**At3g09470, UNC93-like protein 3, Arabidopsis thaliana [Q94AA1]**

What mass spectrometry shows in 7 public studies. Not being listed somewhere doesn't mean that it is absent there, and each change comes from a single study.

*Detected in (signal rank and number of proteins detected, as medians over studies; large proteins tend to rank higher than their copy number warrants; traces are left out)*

- whole plant [no. 3300 of 10000 (1 study)]
- root [no. 4100 of 7100 (2 studies, 3600 to 4600)]
- seed [no. 4300 of 7800 (1 study)]

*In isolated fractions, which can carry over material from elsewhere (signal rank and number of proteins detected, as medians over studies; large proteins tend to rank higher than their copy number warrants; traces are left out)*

- root, plasma membrane [no. 1400 of 4800 (1 study)]

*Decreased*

- roots of 11-day-old Arabidopsis thaliana seedlings | 10 mM KNO3 vs 1 mM KNO3, in anac mutant | 2.1-fold (n=3)
- seeds of Arabidopsis thaliana accession Col-0 | imbibed (48 h) vs freshly harvested seeds, polysomal fraction | 3.7-fold (n=3)
- 8-day-old dark-grown seedlings of Arabidopsis thaliana | lon1-1 mutant vs wild type Col-0 | 2-fold (n=3)